## WIPI2 WD repeat domain phosphoinositide-interacting protein 2 in Gallus gallus

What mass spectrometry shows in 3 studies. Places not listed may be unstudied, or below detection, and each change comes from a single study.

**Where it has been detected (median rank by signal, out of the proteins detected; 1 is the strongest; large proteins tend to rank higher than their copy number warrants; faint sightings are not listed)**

  brain	no. 2900 of 6300 (1 study)
  liver	no. 3400 of 5300 (1 study)
  midbrain	no. 3800 of 5800 (1 study)